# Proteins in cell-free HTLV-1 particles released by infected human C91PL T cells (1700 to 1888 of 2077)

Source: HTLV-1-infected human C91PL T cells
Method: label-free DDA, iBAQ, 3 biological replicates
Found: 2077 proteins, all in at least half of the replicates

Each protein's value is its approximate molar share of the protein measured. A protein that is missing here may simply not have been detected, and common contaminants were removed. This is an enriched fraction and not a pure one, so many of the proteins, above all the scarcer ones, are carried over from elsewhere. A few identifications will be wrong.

Gene,Accession,Name,Share (ppm),Detected in
ZDHHC5,Q9C0B5,Palmitoyltransferase ZDHHC5,11,3/3
GSR,P00390,"Glutathione reductase, mitochondrial",11,2/3
UFL1,O94874,E3 UFM1-protein ligase 1,11,3/3
EMB,Q6PCB8,Embigin,11,2/3
DHCR7,Q9UBM7,7-dehydrocholesterol reductase,11,2/3
NUP93,Q8N1F7,Nuclear pore complex protein Nup93,11,2/3
SLC39A6,Q13433,Zinc transporter ZIP6,11,3/3
DBNL,Q9UJU6,Drebrin-like protein,11,2/3
UROC1,Q96N76,Urocanate hydratase,11,3/3
NOMO1,Q15155,BOS complex subunit NOMO1,11,3/3
HARS1,P12081,"Histidine--tRNA ligase, cytoplasmic",11,3/3
UPF1,Q92900,Regulator of nonsense transcripts 1,11,3/3
MCCC2,Q9HCC0,"Methylcrotonoyl-CoA carboxylase beta chain, mitochondrial",11,3/3
FMNL2,Q96PY5,Formin-like protein 2,11,2/3
MAP4,P27816,Microtubule-associated protein 4,11,3/3
DNAJC8,O75937,DnaJ homolog subfamily C member 8,11,2/3
MYCBP2,O75592,E3 ubiquitin-protein ligase MYCBP2,11,3/3
CTNNA1,P35221,Catenin alpha-1,11,3/3
GRAMD4,Q6IC98,GRAM domain-containing protein 4,11,2/3
ZNF326,Q5BKZ1,DBIRD complex subunit ZNF326,11,2/3
RFC5,P40937,Replication factor C subunit 5,10,3/3
UBA2,Q9UBT2,SUMO-activating enzyme subunit 2,10,3/3
CEMIP2,Q9UHN6,Cell surface hyaluronidase CEMIP2,10,3/3
NANS,Q9NR45,N-acetylneuraminate-9-phosphate synthase,10,3/3
PRCP,P42785,Lysosomal Pro-X carboxypeptidase,10,3/3
DDX20,Q9UHI6,Probable ATP-dependent RNA helicase DDX20,10,3/3
CKAP5,Q14008,Cytoskeleton-associated protein 5,10,3/3
HSPA2,P54652,Heat shock-related 70 kDa protein 2,10,2/3
KPNA3,O00505,Importin subunit alpha-4,10,3/3
ITPA,Q9BY32,Inosine triphosphate pyrophosphatase,10,2/3
ANPEP,P15144,Aminopeptidase N,10,2/3
CCM2,Q9BSQ5,Cerebral cavernous malformations 2 protein,10,2/3
ELOC,Q15369,Elongin-C,10,2/3
MARK2,Q7KZI7,Serine/threonine-protein kinase MARK2,10,3/3
RABGGTA,Q92696,Geranylgeranyl transferase type-2 subunit alpha,10,3/3
SNX6,Q9UNH7,Sorting nexin-6,9.9,3/3
PODXL,O00592,Podocalyxin,9.9,2/3
ARHGEF1,Q92888,Rho guanine nucleotide exchange factor 1,9.9,3/3
MVK,Q03426,Mevalonate kinase,9.9,2/3
ADAMTS13,Q76LX8,A disintegrin and metalloproteinase with thrombospondin motifs 13,9.9,3/3
HNRNPUL1,Q9BUJ2,Heterogeneous nuclear ribonucleoprotein U-like protein 1,9.8,2/3
PGM2,Q96G03,Phosphopentomutase,9.8,3/3
GALNT2,Q10471,Polypeptide N-acetylgalactosaminyltransferase 2,9.8,3/3
SLK,Q9H2G2,STE20-like serine/threonine-protein kinase,9.8,3/3
PPIL1,Q9Y3C6,Peptidyl-prolyl cis-trans isomerase-like 1,9.8,2/3
TRIM26,Q12899,Tripartite motif-containing protein 26,9.7,2/3
PPIL3,Q9H2H8,Peptidyl-prolyl cis-trans isomerase-like 3,9.7,2/3
AP3B1,O00203,AP-3 complex subunit beta-1,9.7,3/3
FUCA1,P04066,Tissue alpha-L-fucosidase,9.6,2/3
C2CD4C,Q8TF44,C2 calcium-dependent domain-containing protein 4C,9.6,2/3
SEPTIN11,Q9NVA2,Septin-11,9.6,2/3
ERBIN,Q96RT1,Erbin,9.6,3/3
PIK3R1,P27986,Phosphatidylinositol 3-kinase regulatory subunit alpha,9.6,2/3
AIMP1,Q12904,Aminoacyl tRNA synthase complex-interacting multifunctional protein 1,9.6,2/3
RIC8A,Q9NPQ8,Chaperone Ric-8A,9.5,3/3
BTF3L4,Q96K17,Transcription factor BTF3 homolog 4,9.5,2/3
PLEKHO2,Q8TD55,Pleckstrin homology domain-containing family O member 2,9.5,3/3
LAMB1,P07942,Laminin subunit beta-1,9.4,3/3
TOMM70,O94826,Mitochondrial import receptor subunit TOM70,9.4,2/3
USP39,Q53GS9,Ubiquitin carboxyl-terminal hydrolase 39,9.3,2/3
KPNA4,O00629,Importin subunit alpha-3,9.3,3/3
PELP1,Q8IZL8,"Proline-, glutamic acid- and leucine-rich protein 1",9.3,3/3
PWP2,Q15269,Periodic tryptophan protein 2 homolog,9.2,3/3
GOLGA2,Q08379,Golgin subfamily A member 2,9.2,3/3
FBXO7,Q9Y3I1,F-box only protein 7,9.2,3/3
NOC3L,Q8WTT2,Nucleolar complex protein 3 homolog,9.2,3/3
PDP1,Q9P0J1,"[Pyruvate dehydrogenase [acetyl-transferring]]-phosphatase 1, mitochondrial",9.1,3/3
DOCK8,Q8NF50,Dedicator of cytokinesis protein 8,9.1,2/3
STRAP,Q9Y3F4,Serine-threonine kinase receptor-associated protein,9.1,2/3
DCPS,Q96C86,m7GpppX diphosphatase,9,2/3
TOMM34,Q15785,Mitochondrial import receptor subunit TOM34,9,2/3
TNIK,Q9UKE5,TRAF2 and NCK-interacting protein kinase,9,3/3
THOP1,P52888,Thimet oligopeptidase,9,3/3
ITGA4,P13612,Integrin alpha-4,8.9,3/3
MCCC1,Q96RQ3,"Methylcrotonoyl-CoA carboxylase subunit alpha, mitochondrial",8.9,3/3
LARS1,Q9P2J5,"Leucine--tRNA ligase, cytoplasmic",8.9,3/3
SAE1,Q9UBE0,SUMO-activating enzyme subunit 1,8.9,2/3
LRCH3,Q96II8,DISP complex protein LRCH3,8.9,2/3
SACM1L,Q9NTJ5,Phosphatidylinositol-3-phosphatase SAC1,8.8,2/3
SUN2,Q9UH99,SUN domain-containing protein 2,8.8,2/3
CCAR2,Q8N163,Cell cycle and apoptosis regulator protein 2,8.8,3/3
CAPN7,Q9Y6W3,Calpain-7,8.7,3/3
NAGLU,P54802,Alpha-N-acetylglucosaminidase,8.7,2/3
EIF4B,P23588,Eukaryotic translation initiation factor 4B,8.7,2/3
MT-ND4,P03905,NADH-ubiquinone oxidoreductase chain 4,8.7,2/3
HEXB,P07686,Beta-hexosaminidase subunit beta,8.6,3/3
DNM3,Q9UQ16,Dynamin-3,8.6,2/3
MFSD10,Q14728,Major facilitator superfamily domain-containing protein 10,8.6,3/3
LRRC47,Q8N1G4,Leucine-rich repeat-containing protein 47,8.6,3/3
KTN1,Q86UP2,Kinectin,8.6,3/3
SMARCA4/SMARCA2,P51532,SWI/SNF-related matrix-associated actin-dependent regulator of chromatin subfamily A member 4,8.4,2/3
EHBP1L1,Q8N3D4,EH domain-binding protein 1-like protein 1,8.4,3/3
EXOC7,Q9UPT5,Exocyst complex component 7,8.4,2/3
ARFGAP2,Q8N6H7,ADP-ribosylation factor GTPase-activating protein 2,8.3,2/3
ULK3,Q6PHR2,Serine/threonine-protein kinase ULK3,8.3,2/3
CYB5R3,P00387,NADH-cytochrome b5 reductase 3,8.3,2/3
UBL3,O95164,Ubiquitin-like protein 3,8.3,2/3
USP7,Q93009,Ubiquitin carboxyl-terminal hydrolase 7,8.2,3/3
NAA10,P41227,N-alpha-acetyltransferase 10,8.2,3/3
CNNM4,Q6P4Q7,Metal transporter CNNM4,8,2/3
CBS,P35520,Cystathionine beta-synthase,8,3/3
PRPF8,Q6P2Q9,Pre-mRNA-processing-splicing factor 8,8,3/3
CEBPZ,Q03701,CCAAT/enhancer-binding protein zeta,7.9,3/3
SHOC2,Q9UQ13,Leucine-rich repeat protein SHOC-2,7.9,3/3
PPM1H,Q9ULR3,Protein phosphatase 1H,7.8,2/3
DCTN2,Q13561,Dynactin subunit 2,7.7,2/3
CARS1,P49589,"Cysteine--tRNA ligase, cytoplasmic",7.7,3/3
GPS1,Q13098,COP9 signalosome complex subunit 1,7.7,2/3
HGH1,Q9BTY7,Protein HGH1 homolog,7.7,2/3
DYNC1I2,Q13409,Cytoplasmic dynein 1 intermediate chain 2,7.7,2/3
CPOX,P36551,"Oxygen-dependent coproporphyrinogen-III oxidase, mitochondrial",7.6,3/3
MMS19,Q96T76,MMS19 nucleotide excision repair protein homolog,7.5,3/3
JAK3,P52333,Tyrosine-protein kinase JAK3,7.5,3/3
NXF1,Q9UBU9,Nuclear RNA export factor 1,7.5,3/3
NOXO1,Q8NFA2,NADPH oxidase organizer 1,7.5,2/3
TBC1D15,Q8TC07,TBC1 domain family member 15,7.4,2/3
THNSL1,Q8IYQ7,Threonine synthase-like 1,7.4,2/3
MAP1S,Q66K74,Microtubule-associated protein 1S,7.4,2/3
EIF2B4,Q9UI10,Translation initiation factor eIF2B subunit delta,7.4,2/3
NEO1,Q92859,Neogenin,7.4,3/3
CLPX,O76031,"ATP-dependent clpX-like chaperone, mitochondrial",7.3,2/3
HDLBP,Q00341,Vigilin,7.3,2/3
MYLK,Q15746,"Myosin light chain kinase, smooth muscle",7.3,2/3
RASA1,P20936,Ras GTPase-activating protein 1,7.3,2/3
PI4KA,P42356,Phosphatidylinositol 4-kinase alpha,7.3,3/3
PUM3,Q15397,Pumilio homolog 3,7.3,3/3
NSDHL,Q15738,"Sterol-4-alpha-carboxylate 3-dehydrogenase, decarboxylating",7.2,2/3
ITGAV,P06756,Integrin alpha-V,7.1,3/3
ALDH1B1,P30837,"Aldehyde dehydrogenase X, mitochondrial",7.1,2/3
ACAP2,Q15057,"Arf-GAP with coiled-coil, ANK repeat and PH domain-containing protein 2",7.1,2/3
FLII,Q13045,Protein flightless-1 homolog,7.1,3/3
HSD17B4,P51659,Peroxisomal multifunctional enzyme type 2,7.1,2/3
MAP4K1,Q92918,Mitogen-activated protein kinase kinase kinase kinase 1,7,2/3
ELAC2,Q9BQ52,Zinc phosphodiesterase ELAC protein 2,7,2/3
DNAH8,Q96JB1,Dynein axonemal heavy chain 8,7,3/3
TNPO2,O14787,Transportin-2,7,3/3
FBXW11,Q9UKB1,F-box/WD repeat-containing protein 11,6.9,2/3
RASA2,Q15283,Ras GTPase-activating protein 2,6.9,3/3
OCIAD2,Q56VL3,OCIA domain-containing protein 2,6.9,2/3
FEN1,P39748,Flap endonuclease 1,6.9,2/3
GLG1,Q92896,Golgi apparatus protein 1,6.9,2/3
NPM3,O75607,Nucleoplasmin-3,6.9,2/3
KRR1,Q13601,KRR1 small subunit processome component homolog,6.8,2/3
TARDBP,Q13148,TAR DNA-binding protein 43,6.8,2/3
YES1,P07947,Tyrosine-protein kinase Yes,6.8,2/3
UBA3,Q8TBC4,NEDD8-activating enzyme E1 catalytic subunit,6.7,2/3
XRN2,Q9H0D6,5'-3' exoribonuclease 2,6.7,3/3
SLC25A24,Q6NUK1,Mitochondrial adenyl nucleotide antiporter SLC25A24,6.7,2/3
PFDN5,Q99471,Prefoldin subunit 5,6.7,2/3
SLC27A2,O14975,Long-chain fatty acid transport protein 2,6.7,2/3
NOL6,Q9H6R4,Nucleolar protein 6,6.7,3/3
DAG1,Q14118,Dystroglycan 1,6.7,2/3
AARS2,Q5JTZ9,"Alanine--tRNA ligase, mitochondrial",6.6,2/3
KRIT1,O00522,Krev interaction trapped protein 1,6.6,2/3
GRWD1,Q9BQ67,Glutamate-rich WD repeat-containing protein 1,6.5,3/3
SCYL2,Q6P3W7,SCY1-like protein 2,6.5,3/3
TBCD,Q9BTW9,Tubulin-specific chaperone D,6.5,3/3
TNIP2,Q8NFZ5,TNFAIP3-interacting protein 2,6.5,3/3
PPAT,Q06203,Amidophosphoribosyltransferase,6.4,2/3
DRG2,P55039,Developmentally-regulated GTP-binding protein 2,6.4,2/3
NCBP1,Q09161,Nuclear cap-binding protein subunit 1,6.4,2/3
SMG1,Q96Q15,Serine/threonine-protein kinase SMG1,6.4,3/3
CARMIL2,Q6F5E8,"Capping protein, Arp2/3 and myosin-I linker protein 2",6.4,2/3
ADD1,P35611,Alpha-adducin,6.3,3/3
PRPSAP1,Q14558,Phosphoribosyl pyrophosphate synthase-associated protein 1,6.3,2/3
SEC24A,O95486,Protein transport protein Sec24A,6.3,3/3
SF3A3,Q12874,Splicing factor 3A subunit 3,6.2,2/3
PLS1,Q14651,Plastin-1,6.2,3/3
KIF20A,O95235,Kinesin-like protein KIF20A,6.2,2/3
PRKAR2B,P31323,cAMP-dependent protein kinase type II-beta regulatory subunit,6.2,2/3
SF3A2,Q15428,Splicing factor 3A subunit 2,6.2,2/3
L1CAM,P32004,Neural cell adhesion molecule L1,6.2,2/3
SMC1A,Q14683,Structural maintenance of chromosomes protein 1A,6.1,2/3
BMP1,P13497,Bone morphogenetic protein 1,6.1,2/3
MICAL1,Q8TDZ2,[F-actin]-monooxygenase MICAL1,6.1,2/3
PTGFRN,Q9P2B2,Prostaglandin F2 receptor negative regulator,6.1,3/3
WIPF1,O43516,WAS/WASL-interacting protein family member 1,6,2/3
DCTN1,Q14203,Dynactin subunit 1,6,3/3
MINK1,Q8N4C8,Misshapen-like kinase 1,6,3/3
CNNM3,Q8NE01,Metal transporter CNNM3,6,3/3
UBR4,Q5T4S7,E3 ubiquitin-protein ligase UBR4,6,3/3
ZYX,Q15942,Zyxin,6,2/3
ALDH4A1,P30038,"Delta-1-pyrroline-5-carboxylate dehydrogenase, mitochondrial",5.9,3/3
DDX18,Q9NVP1,ATP-dependent RNA helicase DDX18,5.9,2/3
GRK2,P25098,Beta-adrenergic receptor kinase 1,5.9,3/3
RTCA,O00442,RNA 3'-terminal phosphate cyclase,5.9,2/3
NUP188,Q5SRE5,Nucleoporin NUP188,5.9,2/3
STAT6,P42226,Signal transducer and activator of transcription 6,5.9,2/3
NCAPG,Q9BPX3,Condensin complex subunit 3,5.8,2/3